PF3D7_1202200 Mitochondrial phosphate carrier protein, Plasmodium falciparum

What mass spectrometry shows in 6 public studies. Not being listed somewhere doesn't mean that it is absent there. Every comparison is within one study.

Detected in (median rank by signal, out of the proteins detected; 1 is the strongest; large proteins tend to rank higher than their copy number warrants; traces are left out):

  stage V gametocytes	no. 250 of 2300 (1 study)
  gametocytes	no. 360 of 4300 (1 study)
  cultured cells	no. 670 of 3800 (2 studies, 310 to 1000)
  asexual blood stage (Plasmodium falciparum with Homo sapiens)	no. 1900 of 5900 (1 study)
  cultured cells (Plasmodium falciparum with Homo sapiens)	no. 1600 of 2500 (1 study)

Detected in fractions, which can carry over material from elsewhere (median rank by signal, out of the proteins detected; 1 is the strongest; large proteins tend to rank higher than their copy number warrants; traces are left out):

  gametocytes, 35-45% sucrose fraction	no. 58 of 1700 (1 study)
  gametocytes, 45-60% sucrose fraction	no. 75 of 1700 (1 study)
  gametocytes, 25-35% sucrose fraction	no. 200 of 1600 (1 study)